**Cupriavidus necator H16_A0964 (Carboxymuconolactone decarboxylase-like domain-containing protein)**

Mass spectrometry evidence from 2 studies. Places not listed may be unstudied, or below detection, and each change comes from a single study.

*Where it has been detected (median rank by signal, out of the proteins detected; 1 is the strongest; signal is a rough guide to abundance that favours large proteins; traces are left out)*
cultured cells  #1100 of 4100 (1 study)

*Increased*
Cupriavidus necator H16 strain 2071 autotrophic cultures | 5% CO2 vs 0.05% CO2 | quantified only in 2071 5% CO2 (n=3)

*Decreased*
Cupriavidus necator H16 cells from substrate-limited chemostats | dilution rate 0.25 per h vs 0.05 per h, both fructose-limited | 2.3x (n=4)